Mus musculus Dhx29, ATP-dependent RNA helicase DHX29

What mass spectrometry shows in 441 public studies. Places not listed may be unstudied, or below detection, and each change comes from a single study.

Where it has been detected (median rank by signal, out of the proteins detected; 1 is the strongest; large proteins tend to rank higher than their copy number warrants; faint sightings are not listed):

- embryo head  rank 330 of 7400 (1 study)
- MH22a cells  rank 390 of 6300 (1 study)
- ML-1 cells  rank 450 of 7000 (1 study)
- cortical astrocytes  rank 580 of 6500 (1 study)
- B16-F10 cells  rank 660 of 7400 (1 study)
- N9 microglia  rank 750 of 6300 (1 study)
- NSC-34 cells  rank 810 of 6300 (1 study)
- lymph node T cells  rank 920 of 7000 (1 study)
- spinal cord neural stem cells  rank 850 of 5400 (1 study)
- somites  rank 1200 of 7500 (1 study)
- head  rank 1100 of 5800 (1 study)
- anterior presomitic mesoderm  rank 1200 of 7500 (1 study)
- blood progenitor cells  rank 1300 of 8300 (1 study)
- alveolar macrophages  rank 960 of 4000 (1 study)
- activated CD4+ T cells  rank 1000 of 4600 (2 studies, 930 to 1100)
- B cells  rank 1300 of 6800 (2 studies, 410 to 2100)
- cortical thymic epithelial cells  rank 840 of 2900 (1 study)
- Th2 cells  rank 1300 of 7200 (2 studies, 1100 to 1600)
- LLC cells  rank 1200 of 5500 (1 study)
- spermatogonia  rank 1200 of 5900 (2 studies, 920 to 1500)
- posterior presomitic mesoderm  rank 1400 of 7400 (1 study)
- gastruloids  rank 1200 of 5000 (1 study)
- cortical neurons (Mus musculus with West Nile virus)  rank 1200 of 4800 (1 study)
- neocortex  rank 1200 of 5100 (1 study)
- B16 cells  rank 1300 of 5600 (1 study)
- colon epithelial cells  rank 1500 of 6800 (3 studies, 1200 to 2700)
- MIN6 cells  rank 1600 of 8300 (1 study)
- glomeruli  rank 1800 of 9700 (1 study)
- activated B cells  rank 1600 of 7800 (2 studies, 1400 to 1800)
- spermatocytes  rank 1500 of 7000 (1 study)
- reticulocytes  rank 860 of 2000 (1 study)
- C2C12 cells  rank 1500 of 6100 (2 studies, 1100 to 2000)
- Ba/F3 cells  rank 1400 of 4900 (3 studies, 1300 to 1800)
- induced regulatory T cells  rank 1200 of 3800 (1 study)
- E0771 cells  rank 1600 of 6000 (1 study)
- forebrain  rank 1800 of 7600 (1 study)
- diaphragm  rank 1600 of 6100 (1 study)
- cytotoxic T cells  rank 1700 of 6600 (5 studies, 1200 to 1800)
- retinal progenitor cells  rank 1500 of 4700 (1 study)
- Th17 cells  rank 1500 of 4600 (2 studies, 860 to 2100)
- MEF cells  rank 1600 of 5100 (1 study)
- LM3 cells  rank 1700 of 5800 (1 study)
- muscle satellite cells  rank 1100 of 2700 (1 study)
- lens  rank 1200 of 3100 (2 studies, 1000 to 1400)
- MutuDC cells  rank 1800 of 6400 (1 study)
- AML12 cells  rank 1800 of 5800 (2 studies, 760 to 2800)
- kidney tubules  rank 1800 of 6100 (2 studies, 1300 to 2400)
- pancreas  rank 2000 of 7000 (3 studies, 180 to 2100)
- round spermatids  rank 1900 of 6100 (2 studies, 1100 to 2700)
- pericytes  rank 1800 of 5000 (1 study)
- cancer-associated fibroblasts  rank 1900 of 5500 (1 study)
- lung adenocarcinoma cells  rank 1900 of 5500 (1 study)
- colon epithelium (Mus musculus with Citrobacter rodentium)  rank 2000 of 6300 (1 study)
- embryonic stem cells  rank 1800 of 5000 (23 studies, middle half 1400 to 2200)
- bEnd.3 cells  rank 1900 of 5300 (2 studies, 1800 to 2000)
- NIH-3T3 cells  rank 1900 of 5300 (6 studies, 370 to 2700)
- fibroblasts  rank 2100 of 6400 (2 studies, 1700 to 2400)
- iKras PDAC cells  rank 1900 of 5100 (1 study)
- spinal cord stem cell cultures  rank 1800 of 4900 (1 study)
- embryonic fibroblasts  rank 2200 of 6400 (20 studies, middle half 1500 to 2600)
- Neuro-2a cells  rank 2300 of 6900 (3 studies, 740 to 3000)
- kidney glomerulus  rank 2500 of 8800 (1 study)
- podocytes  rank 2000 of 5500 (2 studies, 2000 to 2100)
- bone marrow-derived macrophages  rank 2200 of 6200 (7 studies, 620 to 3600)
- CD8+ T cells  rank 2200 of 6700 (12 studies, middle half 1900 to 2900)
- spleen  rank 2400 of 7500 (9 studies, middle half 2100 to 3400)
- neuroblastoma tumor  rank 2500 of 8200 (2 studies, 2400 to 2600)
- pancreatic cancer cells  rank 2300 of 7100 (1 study)
- thymus  rank 2500 of 7800 (3 studies, 2300 to 3400)
- spleen B cells  rank 2100 of 5900 (2 studies, 2000 to 2300)
- C2C12 myotubes  rank 2000 of 5400 (2 studies, 1500 to 2600)
- mast cells  rank 2300 of 6600 (1 study)
- tenocytes  rank 2200 of 6200 (1 study)
- lung fibroblasts  rank 2400 of 7100 (1 study)
- preosteoclasts  rank 2100 of 5600 (1 study)
- heart left ventricle  rank 2000 of 5000 (3 studies, 1800 to 2900)
- naive CD8+ T cells  rank 2000 of 4700 (2 studies)
- skin fibroblasts  rank 2200 of 5400 (1 study)
- cortical neurons  rank 2300 of 5800 (6 studies, 1000 to 3600)
- embryo  rank 2200 of 5400 (2 studies, 1100 to 3300)
- thalamus  rank 2800 of 8800 (1 study)
- CGR8 cells  rank 2300 of 6000 (1 study)
- calvarial osteoblasts  rank 2100 of 4800 (1 study)
- bone marrow pro/pre-B cells  rank 2000 of 4200 (1 study)
- gastric epithelial cells  rank 2000 of 4400 (1 study)
- CD4+ T cells  rank 2600 of 7100 (6 studies, 1000 to 3400)
- colon (Mus musculus with Citrobacter rodentium)  rank 2100 of 4700 (1 study)
- lens fiber cells  rank 1500 of 2300 (1 study)
- AML cells  rank 2300 of 5600 (1 study)
- primary myoblasts  rank 2200 of 5000 (2 studies, 1700 to 2700)
- CLU177 cells  rank 2000 of 4100 (1 study)
- hepatocytes  rank 2600 of 7100 (2 studies, 1400 to 3800)
- T cells  rank 2400 of 6100 (3 studies, 1900 to 2500)
- alveolar type 2 cells  rank 1900 of 3700 (1 study)
- cardiac endothelial cells  rank 1400 of 2100 (1 study)
- leukemia stem cells  rank 2400 of 6100 (2 studies, 2100 to 2700)
- embryonic cerebral cortex  rank 2500 of 6200 (2 studies, 2200 to 2800)
- cardiac outflow tract  rank 2500 of 6200 (1 study)
- naive CD4+ T cells  rank 2000 of 4200 (2 studies, 1900 to 2200)
- bone marrow neutrophils  rank 2000 of 3800 (2 studies, 1800 to 2100)
- muscle stem cells  rank 2600 of 6900 (1 study)
- RAW264.7 cells  rank 2400 of 5300 (3 studies, 2200 to 3000)
- Pfa1 cells  rank 2100 of 4100 (1 study)
- stomach  rank 2900 of 7700 (3 studies, 1800 to 3800)
- small intestine  rank 2500 of 6000 (2 studies, 2200 to 2900)
- liver  rank 2500 of 5600 (55 studies, middle half 1800 to 3100)
- Paneth cells (Mus musculus with Salmonella enterica)  rank 2200 of 4600 (1 study)
- γδT17 cells  rank 2600 of 6100 (1 study)
- activated splenocytes  rank 2400 of 5000 (1 study)
- lung tumor  rank 2400 of 5000 (2 studies, 1900 to 2800)
- retina  rank 2600 of 5900 (6 studies, 790 to 4400)
- tail tendon  rank 1600 of 2300 (1 study)
- hippocampal neurons  rank 2900 of 7300 (2 studies, 2500 to 3300)
- late 2-cell embryo  rank 2500 of 5200 (2 studies, 2100 to 2900)
- pluripotent stem cells  rank 2900 of 7000 (1 study)
- Paneth cells  rank 2300 of 4600 (1 study)
- glomerulus  rank 2500 of 5100 (4 studies, 1700 to 3800)
- oocytes  rank 2400 of 4800 (2 studies)
- Hepa 1-6 cells  rank 3100 of 7800 (1 study)
- IMG microglial cells  rank 3100 of 7700 (2 studies, 2900 to 3200)
- preCFU-E bone marrow progenitors  rank 2300 of 4400 (1 study)
- MII oocytes  rank 2500 of 5200 (2 studies, 2200 to 2900)
- liver endothelial cells  rank 2200 of 4100 (1 study)
- mIMCD-3 cells  rank 2400 of 4700 (1 study)
- neural stem cells  rank 2300 of 4000 (3 studies, 1300 to 2300)
- glomerular endothelial cells  rank 2300 of 4000 (1 study)
- blastocyst  rank 2500 of 5100 (2 studies)
- lung neutrophils  rank 2300 of 4200 (1 study)
- dorsal root ganglion  rank 3200 of 7900 (3 studies, 3100 to 3500)
- lung  rank 2800 of 6300 (14 studies, middle half 2000 to 3000)
- bone marrow  rank 3100 of 7600 (2 studies, 2400 to 3800)
- gonadal white adipocytes  rank 3200 of 7600 (1 study)
- neural retina  rank 2900 of 6200 (2 studies, 2500 to 3200)
- pre-B cells  rank 2000 of 3100 (1 study)
- colon  rank 3500 of 8800 (3 studies, 3000 to 4400)
- fetal liver HSPCs  rank 2300 of 3800 (1 study)
- frontal cortex  rank 2700 of 5400 (2 studies, 1300 to 4200)
- osteoclasts  rank 2200 of 3400 (1 study)
- epididymal white adipose tissue  rank 2900 of 6100 (2 studies, 2700 to 3000)
- brown adipose tissue  rank 2700 of 5400 (4 studies, 1500 to 4300)
- forebrain excitatory neurons  rank 2600 of 4700 (1 study)
- spinal cord macrophages  rank 3400 of 8400 (1 study)
- pancreatic islets  rank 3200 of 7200 (4 studies, 2400 to 5100)
- submandibular gland  rank 2300 of 3900 (1 study)
- cardiomyocytes  rank 2900 of 5800 (2 studies, 2100 to 3600)
- lineage-negative bone marrow cells  rank 2400 of 4000 (1 study)
- brain  rank 3200 of 6700 (16 studies, middle half 2800 to 3600)
- late 1-cell embryo  rank 2800 of 5200 (2 studies, 2500 to 3100)
- pancreatic epithelial cells  rank 2800 of 5400 (1 study)
- mesangial cells  rank 2300 of 3500 (1 study)
- prefrontal cortex  rank 3000 of 6200 (3 studies, 2400 to 3500)
- testis  rank 3300 of 7200 (5 studies, 2400 to 3800)
- GT1-7 cells  rank 2400 of 3700 (1 study)
- heart  rank 2700 of 4900 (10 studies, middle half 2100 to 2900)
- skeletal muscle  rank 2800 of 5100 (4 studies, 2000 to 4100)
- subcutaneous white adipose tissue  rank 3300 of 7100 (2 studies, 3000 to 3600)
- natural killer cells  rank 2700 of 4600 (2 studies, 2300 to 3000)
- T-cell blasts  rank 2500 of 4100 (1 study)
- ileum  rank 3100 of 6100 (1 study)
- cerebral cortex  rank 3300 of 6800 (7 studies, 1300 to 4500)
- inhibitory forebrain neurons  rank 2500 of 3800 (1 study)
- intestinal crypts  rank 2600 of 4100 (1 study)
- BV-2 cells  rank 3200 of 6200 (3 studies, 1900 to 3300)
- kidney  rank 3300 of 6600 (13 studies, middle half 2300 to 4000)
- distal colon  rank 3100 of 6000 (1 study)
- preMegE bone marrow progenitors  rank 2600 of 4200 (1 study)
- peritoneal exudate cells  rank 2800 of 4700 (1 study)
- microglia  rank 3400 of 7000 (5 studies, 3300 to 6200)
- calvaria  rank 2800 of 4600 (1 study)
- thoracic aorta  rank 3600 of 7900 (1 study)
- visceral adipose tissue  rank 3300 of 6400 (2 studies, 2600 to 4000)
- full-grown oocytes  rank 2700 of 4200 (1 study)
- sperm  rank 2700 of 4200 (1 study)
- back skin  rank 2500 of 3600 (1 study)
- proximal colon  rank 3200 of 5900 (1 study)
- sublingual gland  rank 2600 of 3900 (1 study)
- paw skin  rank 3500 of 6900 (2 studies, 3300 to 3600)
- BMA3.1A7 cells  rank 3100 of 5500 (1 study)
- peritoneal mast cells  rank 2900 of 4700 (1 study)
- brain endothelial cells  rank 3100 of 5500 (3 studies, 730 to 4300)
- soleus muscle  rank 3000 of 5100 (2 studies, 2700 to 3300)
- ovary  rank 3500 of 6900 (2 studies, 2600 to 4500)
- gonadal adipose tissue  rank 3400 of 6400 (1 study)
- marginal zone B cells  rank 3000 of 4900 (1 study)
- splenic marginal zone B cells  rank 3000 of 4900 (1 study)
- liver sinusoidal endothelial cells  rank 3500 of 6500 (1 study)
- striatum  rank 3600 of 7200 (4 studies, 1800 to 4600)
- large intestine  rank 3700 of 7300 (1 study)
- nucleus pulposus  rank 2900 of 4300 (1 study)
- subcutaneous adipose tissue  rank 4100 of 8700 (1 study)
- jejunum  rank 3800 of 7600 (2 studies, 3600 to 4100)
- bone marrow monocytes  rank 2800 of 4100 (1 study)
- blood myeloid cells  rank 3500 of 6000 (1 study)
- small cell lung cancer cells  rank 3400 of 5700 (1 study)
- immortalized macrophages  rank 3200 of 4900 (1 study)
- macrophages  rank 3400 of 5500 (2 studies, 3300 to 3400)
- midbrain  rank 3300 of 5100 (1 study)
- cortical GFP-negative cells  rank 3200 of 4700 (1 study)
- left ventricle  rank 3400 of 5200 (2 studies, 3000 to 3800)
- mini-oocytes  rank 3600 of 6000 (1 study)
- hippocampus  rank 3700 of 6300 (14 studies, middle half 2700 to 4200)
- immortalized bone marrow-derived macrophages  rank 3600 of 5700 (2 studies, 3500 to 3600)
- aorta  rank 3300 of 4800 (1 study)
- bone marrow inflammatory monocytes  rank 3900 of 6700 (1 study)
- primary neurons  rank 4600 of 9200 (1 study)
- cultured microglia  rank 4000 of 7000 (1 study)
- right atrium  rank 3600 of 5500 (2 studies, 3500 to 3700)
- left atrium  rank 3600 of 5500 (1 study)
- right ventricle  rank 3500 of 5100 (1 study)
- pancreatic cancer organoids  rank 3500 of 5100 (1 study)
- adipose tissue  rank 4000 of 6500 (1 study)
- J774A.1 cells  rank 4000 of 5900 (1 study)
- hepatoma cells  rank 4800 of 8600 (1 study)
- peritoneal macrophages  rank 4300 of 6800 (1 study)
- sciatic nerve  rank 4400 of 7100 (2 studies, 4300 to 4600)
- hematopoietic progenitor cells  rank 4300 of 6600 (1 study)
- hypothalamus  rank 4200 of 6300 (1 study)
- intestinal epithelial cells  rank 4600 of 7300 (1 study)
- intestine  rank 4800 of 8000 (1 study)
- femur  rank 4400 of 6200 (1 study)
- cerebellum  rank 4800 of 6900 (1 study)

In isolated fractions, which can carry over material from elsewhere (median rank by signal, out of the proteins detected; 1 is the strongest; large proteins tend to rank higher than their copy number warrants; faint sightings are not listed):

- neocortex, 80S ribosomes  rank 330 of 2200 (1 study)
- macrophages, ribosomes  rank 330 of 1400 (1 study)
- neocortex, polysomes  rank 420 of 2000 (1 study)
- heart left ventricle, soluble fraction  rank 770 of 5500 (1 study)
- testis, 80S ribosomes  rank 400 of 1300 (1 study)
- liver, post-nuclear supernatant  rank 840 of 3800 (1 study)
- embryonic stem cells, chromatin  rank 1300 of 7900 (1 study)
- embryonic stem cells, nucleus  rank 1100 of 4200 (1 study)
- primary myoblasts, cytoplasm  rank 1100 of 3800 (1 study)
- cerebral cortex, cytosol  rank 1800 of 8200 (1 study)
- hippocampus, cytosol  rank 1900 of 7800 (1 study)
- C2C12 cells, cytoplasm  rank 1800 of 6900 (1 study)
- C2C12 cells, nucleus  rank 1700 of 5800 (1 study)
- bone marrow, cytoplasm  rank 2000 of 7300 (1 study)
- hippocampus, synaptosomes  rank 2300 of 8100 (1 study)
- cerebral cortex, synaptoneurosomes  rank 2500 of 8600 (1 study)

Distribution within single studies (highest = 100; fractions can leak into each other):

- spleen 100, bone marrow 91, lung 83, stomach 80, down to skeletal muscle 36
- dorsal root ganglion 100, paw skin 72, sciatic nerve 46, dorsal spinal cord 33
- fractions of neural stem cells: cytosol 100, whole 61, nucleus 30

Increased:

- LPS + IL-4 stimulation vs naive — primary B cells from mouse lymph nodes, activated in culture — 1.6-fold (n=3)
- activated vs naive — primary B cells from mouse lymph nodes — 1.7-fold (n=3)
- anti-IgM + anti-CD40 + IL-4 (40 h) vs naive — B cells purified from lymph nodes of adult C57BL/6 mice — 1.7-fold (n=3)
- anti-IgM + IL-4 (40 h) vs naive — B cells purified from lymph nodes of adult C57BL/6 mice — 1.7-fold (n=3)
- blastocyst vs full-grown oocyte — blastocysts from C57BL/6J female x PWK/PhJ male mice, cultured in vitro from 8-cell embryos vs full-grown oocytes of C57BL/6J female mice — 2.1-fold (n=2)
- CD3/CD28 activation for 48 h vs non-stimulated, empty vector — primary CD4+ T cells from mice transduced with an empty vector — 1.6-fold (n=4)
- CD3/CD28 stimulation for 48 h vs not stimulated, Foxk1 knockout — CD8+ T cells from wild-type mice — 1.6-fold (n=4)
- wild-type C. rodentium-attached cells (6 dpi) vs uninfected — EpCAM+ colonic epithelial cells sorted from distal colon of C57BL/6 mice — 1.3-fold (n=3)
- Beng50 vs untreated, wild-type cells — cultured mouse cells with wild-type ZNG1 — 1.6-fold (n=4)
- extracellular Kdo2-lipid A (1 ng/mL, 24 h) vs untreated — immortalized bone-marrow-derived macrophages from mice — 8.6-fold (n=3)
- hepatocyte Tsc1 knockout vs wild type — livers of adult female mice after 24 h fasting — 1.3-fold (n=4)
- hepatocyte Tsc1 knockout with RagA GTP vs wild type — livers of adult female mice after 24 h fasting — 1.4-fold (n=4)
- hepatocyte-specific Atg7 knockout vs control — cytoplasmic fraction of livers from 3-month-old C57BL/6 mice — 1.5-fold
- 24 h activation with anti-CD3/CD28 vs resting, young mice — naive CD4+ T cells purified from spleens of mice — 3.8-fold (n=3)
- postnatal day 5 vs day 2 — oocytes isolated from mouse ovaries — 1.6-fold (n=6)

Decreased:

- 4 weeks vs 1 week of age — brain of C57BL/6J mice — 2.4-fold (n=9)
- heterozygous Chchd10 mutant knock-in vs wild type — heart tissue of mice — 2.1-fold (n=4)
- long-acting glucagon analogue vs vehicle, chow diet — liver of mice — 1.6-fold (n=4)
- postnatal day 15 vs day 10 — oocytes isolated from mouse ovaries — 2.6-fold (n=6)
- zygotene vs leptotene spermatocytes — sorted male germ cells from mouse testis — 1.6-fold (n=3)

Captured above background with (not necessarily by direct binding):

- UV cross-linked vs non-cross-linked, wild type — RNA-bound peptides from brain cells of 12-week-old wild-type and R6/2 Huntington's disease model mice — quantified only in WT UV (n=5)
- BirA*-Roquin-1 pull-down vs BirA* alone — streptavidin pull-downs of BirA*-fusion proximity labeling in mouse embryonic fibroblasts (MEFs) — 3.6-fold (n=4)
- BioID2-CLUH vs GFP-BioID2 — streptavidin pull-downs of biotinylated proteins from mouse E14 embryonic stem cells — 7.1-fold (n=3)

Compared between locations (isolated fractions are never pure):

- CD11b-high vs CD11b-low precursors, both from control mice — Mus musculus bone marrow monocytes — 1.6-fold lower (n=4)
- GFP-positive interneurons vs GFP-negative cells, both sham — Mus musculus — 3.6-fold higher (n=6)
- cTECs vs mTECs — Mus musculus — 1.3-fold higher (n=3)
- dorsal spinal cord vs dorsal root ganglia — Mus musculus — 2.9-fold lower (n=6)
- kidney vs brain — Mus musculus — 1.4-fold higher (n=2)
- kidney vs brain — Mus musculus — 1.3-fold higher (n=2)
- kidney vs liver, ZT4 — Mus musculus nuclear extract — 2-fold lower (n=3)
- kidney vs liver, ZT7 — Mus musculus nuclear extract — 2.3-fold lower (n=3)
- liver vs brain — Mus musculus — 1.7-fold higher (n=2)
- liver vs brain — Mus musculus — 1.4-fold higher (n=2)
- lung vs liver, ZT7 — Mus musculus nuclear extract — 2-fold lower (n=3)
- nucleus vs whole cell input — mouse neural stem cells — 2.1-fold lower (n=4)
- nucleus vs cytosol — mouse neural stem cells — 3.3-fold lower (n=4)

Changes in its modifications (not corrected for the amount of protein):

- S198 phosphorylation (Q6PGC1): chronic insulin vs untreated, both insulin-stimulated — mouse 3T3-L1 adipocytes differentiated in culture — 3.5-fold lower (n=4)
- S198 phosphorylation (Q6PGC1): antimycin A vs untreated, both insulin-stimulated — mouse 3T3-L1 adipocytes differentiated in culture — 1.9-fold lower (n=4)
- S198 phosphorylation (Q6PGC1): Ybx1 shRNA knockdown vs non-targeting shRNA — mouse Ba/F3 pro-B cells expressing JAK2 V617F — 2.8-fold higher (n=4)
- S198 phosphorylation (Q6PGC1): day 3 vs day 1 after plating, wild-type Erk1 — mouse NIH3T3 cell clones stably expressing human Erk1 — 2.7-fold lower (n=3)
- S27 phosphorylation (UID21797): 0.1 Gy X-rays vs unirradiated, 24 h after irradiation — mouse IB10 embryonic stem cells — 2.5-fold higher (n=6)
- S511 phosphorylation (Q6PGC1): pilocarpine-induced status epilepticus vs mock treatment, both 4 h after, diazepam given to both — hippocampus of adult male C57BL/6N mice — 1.4-fold higher (n=4)
- S579 phosphorylation (Q6PGC1): long-acting glucagon analogue vs vehicle, chow diet — liver of mice — 2.9-fold higher (n=4)
- Y65 phosphotyrosine (Q6PGC1): Fgfr2 lacking exon 18 vs full-length Fgfr2 — mouse NMuMG mammary epithelial cells stably expressing the indicated construct — 1.5-fold lower (n=3)